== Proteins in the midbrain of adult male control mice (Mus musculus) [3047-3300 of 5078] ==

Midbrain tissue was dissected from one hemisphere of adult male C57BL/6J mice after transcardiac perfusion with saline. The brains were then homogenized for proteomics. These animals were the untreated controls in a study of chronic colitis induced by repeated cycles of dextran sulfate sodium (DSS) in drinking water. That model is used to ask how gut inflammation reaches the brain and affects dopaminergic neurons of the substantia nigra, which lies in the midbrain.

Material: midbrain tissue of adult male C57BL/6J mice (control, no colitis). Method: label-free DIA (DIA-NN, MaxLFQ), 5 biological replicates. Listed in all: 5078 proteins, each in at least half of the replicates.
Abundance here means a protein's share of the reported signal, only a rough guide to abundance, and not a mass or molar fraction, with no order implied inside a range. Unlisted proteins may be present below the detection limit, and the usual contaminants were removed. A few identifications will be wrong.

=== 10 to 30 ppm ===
2900026A02Rik (RIKEN cDNA 2900026A02 gene) [A0A1D5RLN6]
Akt1 (RAC-alpha serine/threonine-protein kinase) [P31750]
Akt2 (RAC-beta serine/threonine-protein kinase) [Q60823]
Amdhd2 (N-acetylglucosamine-6-phosphate deacetylase) [Q8JZV7]
Amz2 (Archaemetzincin-2) [Q400C8]
Anapc7 (Anaphase-promoting complex subunit 7) [Q9WVM3]
Ank3 (Ankyrin-3) [A0A087WNU5]
Anpep (Aminopeptidase N) [P97449]
Arhgef18 (Rho guanine nucleotide exchange factor 18) [Q6P9R4]
Arhgef2 (Rho guanine nucleotide exchange factor 2) [Q60875]
Arrb2 (Beta-arrestin-2) [Q91YI4]
Asah2 (Neutral ceramidase) [Q9JHE3]
Atp13a1 (Endoplasmic reticulum transmembrane helix translocase) [Q9EPE9]
Bag2 (BAG family molecular chaperone regulator 2) [Q91YN9]
Bcl2l13 (Bcl-2-like protein 13) [P59017]
Bend6 (BEN domain-containing protein 6) [Q6PFX2]
Bloc1s3 (Biogenesis of lysosome-related organelles complex 1 subunit 3) [Q5U5M8]
Bola1 (BolA-like protein 1) [Q9D8S9]
Borcs6 (BLOC-1-related complex subunit 6) [Q9D6W8]
Brd2 (Bromodomain-containing protein 2) [Q7JJ13]
Brd3 (Bromodomain-containing protein 3) [Q8K2F0]
Btf3l4 (Transcription factor BTF3 homolog 4) [Q9CQH7]
C2cd4c (C2 calcium-dependent domain-containing protein 4C) [Q5HZI2]
Capg (Macrophage-capping protein) [P24452]
Cdc37l1 (Hsp90 co-chaperone Cdc37-like 1) [Q9CZP7]
Cdkn1b (Cyclin-dependent kinase inhibitor 1B) [P46414]
Cds2 (Phosphatidate cytidylyltransferase 2) [Q99L43]
Celf6 (CUGBP Elav-like family member 6) [Q7TN33]
Chd8 (Chromodomain-helicase-DNA-binding protein 8) [Q09XV5]
Cisd1 (CDGSH iron-sulfur domain-containing protein 1) [Q91WS0]
Clcn3 (H(+)/Cl(-) exchange transporter 3) [P51791]
Clmn (Calmin) [Q8C5W0]
Clpx (ATP-dependent clpX-like chaperone, mitochondrial) [Q9JHS4]
Cluap1 (Clusterin-associated protein 1) [Q8R3P7]
Cnot7 (CCR4-NOT transcription complex subunit 7) [Q60809]
Cobll1 (Cordon-bleu protein-like 1) [Q3UMF0]
Cog7 (Conserved oligomeric Golgi complex subunit 7) [Q3UM29]
Cpne5 (Copine-5) [Q8JZW4]
Cpsf3 (Cleavage and polyadenylation specificity factor subunit 3) [Q9QXK7]
Crip2 (Cysteine-rich protein 2) [Q9DCT8]
Cstf3 (Cleavage stimulation factor subunit 3) [Q99LI7]
Ctnnbl1 (Beta-catenin-like protein 1) [Q9CWL8]
Dcaf8 (DDB1- and CUL4-associated factor 8) [Q8N7N5]
Ddx25 (ATP-dependent RNA helicase DDX25) [Q9QY15]
Dennd5b (DENN domain-containing protein 5B) [A2RSQ0]
Dgkg (Diacylglycerol kinase gamma) [Q91WG7]
Dgkh (Diacylglycerol kinase eta) [D3YXJ0]
Dgki (Diacylglycerol kinase iota) [D3YWQ0]
Dhx29 (ATP-dependent RNA helicase DHX29) [Q6PGC1]
Dmwd (Dystrophia myotonica WD repeat-containing protein) [Q08274]
Dnajc13 (DnaJ heat shock protein family (Hsp40) member C13) [D4AFX7]
Dnmt1 (DNA (cytosine-5)-methyltransferase 1) [P13864]
Dock3 (Dedicator of cytokinesis protein 3) [Q8CIQ7]
Dock9 (Dedicator of cytokinesis protein 9) [Q8BIK4]
Dph7 (Diphthine methyltransferase) [Q9CYU6]
Dpp10 (Inactive dipeptidyl peptidase 10) [Q6NXK7]
Eef1e1 (Eukaryotic translation elongation factor 1 epsilon-1) [Q9D1M4]
Eif2b1 (Translation initiation factor eIF2B subunit alpha) [Q99LC8]
Engase (Cytosolic endo-beta-N-acetylglucosaminidase) [Q8BX80]
Enpp5 (Ectonucleotide pyrophosphatase/phosphodiesterase family member 5) [Q9EQG7]
Fbxo21 (F-box only protein 21) [Q8VDH1]
Fermt3 (Fermitin family homolog 3) [Q8K1B8]
Fez1 (Fasciculation and elongation protein zeta-1) [Q8K0X8]
Frrs1l (DOMON domain-containing protein FRRS1L) [B1AXV0]
Fryl (FRY-like transcription coactivator) [F8VQ05]
Fto (Alpha-ketoglutarate-dependent dioxygenase FTO) [Q8BGW1]
Gatm (Glycine amidinotransferase, mitochondrial) [Q9D964]
Gca (Grancalcin) [Q8VC88]
Gfm2 (Ribosome-releasing factor 2, mitochondrial) [Q8R2Q4]
Gk (Glycerol kinase) [Q64516]
Glg1 (Golgi apparatus protein 1) [Q61543]
Gne (Bifunctional UDP-N-acetylglucosamine 2-epimerase/N-acetylmannosamine kinase) [Q91WG8]
Gns (N-acetylglucosamine-6-sulfatase) [Q8BFR4]
Golga1 (Golgin subfamily A member 1) [Q9CW79]
Golph3l (Golgi phosphoprotein 3-like) [Q8R088]
Gprasp2 (G-protein coupled receptor-associated sorting protein 2) [Q8BUY8]
Gria2 (Glutamate receptor 2) [P23819]
Gtf2b (Transcription initiation factor IIB) [P62915]
Gtf2f2 (General transcription factor IIF subunit 2) [Q8R0A0]
Hcn2 (Potassium/sodium hyperpolarization-activated cyclic nucleotide-gated channel 2) [O88703]
Hdac1 (Histone deacetylase 1) [O09106]
Hgh1 (Protein HGH1 homolog) [Q8C3I8]
Hmgcs2 (Hydroxymethylglutaryl-CoA synthase, mitochondrial) [P54869]
Hspb8 (Heat shock protein beta-8) [Q9JK92]
Ighg2c (Immunoglobulin heavy constant gamma 2C) [A0A0A6YY53]
Il33 (Interleukin-33) [Q8BVZ5]
Inpp5b (Type II inositol 1,4,5-trisphosphate 5-phosphatase) [Q8K337]
Inpp5f (Phosphatidylinositide phosphatase SAC2) [Q8CDA1]
Ints3 (Integrator complex subunit 3) [Q7TPD0]
Irf2bp2 (Interferon regulatory factor 2-binding protein 2) [E9Q1P8]
Irs2 (Insulin receptor substrate 2) [P81122]
Katnal1 (Katanin p60 ATPase-containing subunit A-like 1) [Q8K0T4]
Kcnab3 (Voltage-gated potassium channel subunit beta-3) [P97382]
Kcnd2 (A-type voltage-gated potassium channel KCND2) [Q9Z0V2]
Lingo1 (Leucine-rich repeat and immunoglobulin-like domain-containing nogo receptor-interacting protein 1) [Q9D1T0]
Lpp (Lipoma-preferred partner homolog) [Q8BFW7]
Lrp11 (Low-density lipoprotein receptor-related protein 11) [Q8CB67]
Lrrtm1 (Leucine-rich repeat transmembrane neuronal protein 1) [Q8K377]
Lsm6 (U6 snRNA-associated Sm-like protein LSm6) [P62313]
Luc7l2 (Putative RNA-binding protein Luc7-like 2) [Q7TNC4]
Magee1 (Melanoma-associated antigen E1) [Q6PCZ4]
Magi2 (Membrane-associated guanylate kinase, WW and PDZ domain-containing protein 2) [Q9WVQ1]
Map1s (Microtubule-associated protein 1S) [Q8C052]
Map3k4 (Mitogen-activated protein kinase kinase kinase 4) [O08648]
Map4k3 (Mitogen-activated protein kinase kinase kinase kinase 3) [Q99JP0]
Mast4 (Microtubule-associated serine/threonine-protein kinase 4) [Q811L6]
Mbd2 (Methyl-CpG-binding domain protein 2) [Q9Z2E1]
Mboat2 (Membrane-bound glycerophospholipid O-acyltransferase 2) [Q8R3I2]
Mib1 (E3 ubiquitin-protein ligase MIB1) [Q80SY4]
Mmab (Corrinoid adenosyltransferase MMAB) [Q9D273]
Mon1a (Vacuolar fusion protein MON1 homolog A) [Q6PDG8]
Mrpl22 (Large ribosomal subunit protein uL22m) [Q8BU88]
Mrpl45 (Large ribosomal subunit protein mL45) [Q9D0Q7]
Mrps22 (Small ribosomal subunit protein mS22) [Q9CXW2]
Msi1 (RNA-binding protein Musashi homolog 1) [Q61474]
Mtarc2 (Mitochondrial amidoxime reducing component 2) [Q922Q1]
Mtm1 (Myotubularin) [Q9Z2C5]
Mtmr1 (Phosphatidylinositol-3-phosphate phosphatase MTMR1) [Q9Z2C4]
Mtpap (Poly(A) RNA polymerase, mitochondrial) [Q9D0D3]
Mycbp2 (E3 ubiquitin-protein ligase MYCBP2) [Q7TPH6]
Myo1d (Unconventional myosin-Id) [Q5SYD0]
N4bp1 (NEDD4-binding protein 1) [Q6A037]
Naa20 (N-alpha-acetyltransferase 20) [P61600]
Naa30 (N-alpha-acetyltransferase 30) [Q8CES0]
Nat10 (RNA cytidine acetyltransferase) [Q8K224]
Ncln (BOS complex subunit NCLN) [Q8VCM8]
Ncstn (Nicastrin) [P57716]
Ndufa10 (NADH dehydrogenase [ubiquinone] 1 alpha subcomplex subunit 10, mitochondrial) [Q99LC3]
Nelfa (Negative elongation factor A) [Q8BG30]
Nell2 (Protein kinase C-binding protein NELL2) [Q61220]
Ngly1 (Peptide-N(4)-(N-acetyl-beta-glucosaminyl)asparagine amidase) [Q9JI78]
Nop56 (Nucleolar protein 56) [Q9D6Z1]
Nptx1 (Neuronal pentraxin-1) [Q62443]
Nrip3 (Nuclear receptor-interacting protein 3) [Q9JJR9]
Nufip2 (FMR1-interacting protein NUFIP2) [Q5F2E7]
Nup188 (Nucleoporin NUP188) [Q6ZQH8]
Nup54 (Nuclear pore complex protein Nup54) [Q8BTS4]
Nup98 (Nuclear pore complex protein Nup98-Nup96) [Q6PFD9]
Odr4 (Protein odr-4 homolog) [Q4PJX1]
Optn (Optineurin) [Q8K3K8]
Osgep (tRNA N6-adenosine threonylcarbamoyltransferase) [Q8BWU5]
Otud4 (OTU domain-containing protein 4) [B2RRE7]
Otud7a (OTU domain-containing protein 7A) [Q8R554]
Paf1 (RNA polymerase II-associated factor 1 homolog) [Q8K2T8]
Palmd (Palmdelphin) [Q9JHU2]
Pcdh7 (Protocadherin 7) [A0A0A6YY83]
Pcna (Proliferating cell nuclear antigen) [P17918]
Pdcd4 (Programmed cell death protein 4) [Q61823]
Pdcl3 (Phosducin-like protein 3) [Q8BVF2]
Pdlim5 (PDZ and LIM domain protein 5) [Q8CI51]
Pdlim7 (PDZ and LIM domain protein 7) [Q3TJD7]
Pdzd8 (PDZ domain-containing protein 8) [B9EJ80]
Pelp1 (Proline-, glutamic acid- and leucine-rich protein 1) [Q9DBD5]
Pggt1b (Geranylgeranyl transferase type-1 subunit beta) [Q8BUY9]
Pgm5 (Phosphoglucomutase-like protein 5) [Q8BZF8]
Phlpp1 (PH domain leucine-rich repeat-containing protein phosphatase 1) [Q8CHE4]
Pigk (GPI-anchor transamidase) [Q9CXY9]
Pikfyve (1-phosphatidylinositol 3-phosphate 5-kinase) [Q9Z1T6]
Pin4 (Peptidyl-prolyl cis-trans isomerase NIMA-interacting 4) [Q9CWW6]
Plaat3 (Phospholipase A and acyltransferase 3) [Q8R3U1]
Plcd4 (1-phosphatidylinositol 4,5-bisphosphate phosphodiesterase delta-4) [Q8K3R3]
Plcg2 (1-phosphatidylinositol 4,5-bisphosphate phosphodiesterase gamma-2) [Q8CIH5]
Pltp (Phospholipid transfer protein) [P55065]
Plxdc2 (Plexin domain-containing protein 2) [Q9DC11]
Plxna4 (Plexin-A4) [Q80UG2]
Polr1c (DNA-directed RNA polymerases I and III subunit RPAC1) [P52432]
Polr2b (DNA-directed RNA polymerase II subunit RPB2) [Q8CFI7]
Polr2c (DNA-directed RNA polymerase II subunit RPB3) [P97760]
Polr2m (DNA-directed RNA polymerase II subunit GRINL1A) [Q6P6I6]
Ppp1r3e (Protein phosphatase 1 regulatory subunit 3E) [Q8BRJ4]
Prkaa2 (5'-AMP-activated protein kinase catalytic subunit alpha-2) [Q8BRK8]
Qrich1 (Transcriptional regulator QRICH1) [Q3UA37]
Rab39b (Ras-related protein Rab-39B) [Q8BHC1]
Rabgap1l (Rab GTPase-activating protein 1-like) [A6H6A9]
Raph1 (Ras association (RalGDS/AF-6) and pleckstrin homology domains 1) [F2Z3U3]
Rcan2 (Calcipressin-2) [Q9JHG2]
Rgs14 (Regulator of G-protein signaling 14) [P97492]
Rims1 (Regulating synaptic membrane exocytosis protein 1) [Q99NE5]
Rin1 (Ras and Rab interactor 1) [Q921Q7]
Rmdn1 (Regulator of microtubule dynamics protein 1) [Q9DCV4]
Rnf181 (E3 ubiquitin-protein ligase RNF181) [Q9CY62]
Rpl28 (Large ribosomal subunit protein eL28) [P41105]
Rprd1a (Regulation of nuclear pre-mRNA domain-containing protein 1A) [Q8VDS4]
Rps6ka3 (Ribosomal protein S6 kinase alpha-3) [P18654]
Rsrc2 (Arginine/serine-rich coiled-coil protein 2) [A2RTL5]
Rtf1 (RNA polymerase-associated protein RTF1 homolog) [A2AQ19]
Safb (Scaffold attachment factor B1) [D3YXK2]
Sars2 (Serine--tRNA ligase, mitochondrial) [Q9JJL8]
Scaf8 (SR-related and CTD-associated factor 8) [Q6DID3]
Scfd2 (Sec1 family domain-containing protein 2) [Q8BTY8]
Scn2a (Sodium channel protein type 2 subunit alpha) [B1AWN6]
Sez6l2 (Seizure 6-like protein 2) [Q4V9Z5]
Sf3a3 (Splicing factor 3A subunit 3) [Q9D554]
Sh3bp1 (SH3 domain-binding protein 1) [P55194]
Shc2 (SHC-transforming protein 2) [Q8BMC3]
Slc12a2 (Solute carrier family 12 member 2) [P55012]
Slc2a3 (Solute carrier family 2, facilitated glucose transporter member 3) [P32037]
Slc4a10 (Sodium-driven chloride bicarbonate exchanger) [Q5DTL9]
Smarca4 (SWI/SNF-related matrix-associated actin-dependent regulator of chromatin subfamily A member 4) [Q3TKT4]
Snrpb (Small nuclear ribonucleoprotein-associated protein B) [P27048]
Sntb2 (Beta-2-syntrophin) [Q61235]
Snupn (Snurportin-1) [Q80W37]
Sorcs1 (VPS10 domain-containing receptor SorCS1) [Q9JLC4]
Sos2 (Son of sevenless homolog 2) [Q02384]
Specc1 (Cytospin-B) [Q5SXY1]
Srprb (Signal recognition particle receptor subunit beta) [P47758]
Ssbp1 (Single-stranded DNA-binding protein, mitochondrial) [Q9CYR0]
Strada (STE20-related kinase adapter protein alpha) [Q3UUJ4]
Stxbp6 (Syntaxin-binding protein 6) [Q8R3T5]
Swap70 (Switch-associated protein 70) [Q6A028]
Syt5 (Synaptotagmin-5) [Q9R0N5]
Tanc2 (Protein TANC2) [A2A690]
Tatdn1 (Deoxyribonuclease TATDN1) [Q6P8M1]
Tbc1d15 (TBC1 domain family member 15) [Q9CXF4]
Tbc1d4 (TBC1 domain family member 4) [Q8BYJ6]
Tbcel (Tubulin-specific chaperone cofactor E-like protein) [Q8C5W3]
Tbck (TBC domain-containing protein kinase-like protein) [Q8BM85]
Tcp11l1 (T-complex protein 11-like protein 1) [Q8BTG3]
Tgfb1i1 (Transforming growth factor beta-1-induced transcript 1 protein) [Q62219]
Tha1 (L-threonine aldolase) [Q6XPS7]
Them6 (Protein THEM6) [Q80ZW2]
Tiam2 (Rho guanine nucleotide exchange factor TIAM2) [Q6ZPF3]
Tiprl (TIP41-like protein) [Q8BH58]
Tm9sf3 (Transmembrane 9 superfamily member 3) [Q9ET30]
Tmed8 (Protein TMED8) [Q3UHI4]
Tom1l1 (TOM1-like protein 1) [Q923U0]
Tp53rkb (EKC/KEOPS complex subunit Tp53rkb) [Q99PW4]
Tra2a (Transformer-2 protein homolog alpha) [Q6PFR5]
Tsc22d4 (TSC22 domain family protein 4) [Q9EQN3]
Tstd3 (Thiosulfate sulfurtransferase/rhodanese-like domain-containing protein 3) [Q9D0B5]
Ttbk2 (Tau-tubulin kinase 2) [Q3UVR3]
Tubgcp4 (Gamma-tubulin complex component 4) [Q9D4F8]
U2surp (U2 snRNP-associated SURP motif-containing protein) [Q6NV83]
Ubash3b (Ubiquitin-associated and SH3 domain-containing protein B) [Q8BGG7]
Ube2q1 (Ubiquitin-conjugating enzyme E2 Q1) [Q7TSS2]
Ubqln1 (Ubiquilin-1) [Q8R317]
Ubr2 (E3 ubiquitin-protein ligase UBR2) [Q6WKZ8]
Ubtf (Nucleolar transcription factor 1) [P25976]
Uck1 (Uridine-cytidine kinase 1) [P52623]
Uhrf1bp1 (UHRF1 (ICBP90)-binding protein 1) [B2KF50]
Upf2 (Regulator of nonsense transcripts 2) [A2AT37]
Usp4 (Ubiquitin carboxyl-terminal hydrolase 4) [P35123]
Usp54 (Ubiquitin carboxyl-terminal hydrolase 54) [Q8BL06]
Vat1 (Synaptic vesicle membrane protein VAT-1 homolog) [Q62465]
Vps18 (Vacuolar protein sorting-associated protein 18 homolog) [Q8R307]
Vps33a (Vacuolar protein sorting-associated protein 33A) [Q9D2N9]
Vps4b (Vacuolar protein sorting-associated protein 4B) [P46467]
Washc2 (WASH complex subunit 2) [Q6PGL7]
Wdr18 (WD repeat-containing protein 18) [Q4VBE8]
Wdr81 (WD repeat-containing protein 81) [Q5ND34]
Wnk3 (Serine/threonine-protein kinase WNK3) [Q80XP9]
Yrdc (Threonylcarbamoyl-AMP synthase) [Q3U5F4]
Ythdf3 (YTH domain-containing family protein 3) [Q8BYK6]
Znf598 (E3 ubiquitin-protein ligase ZNF598) [Q80YR4]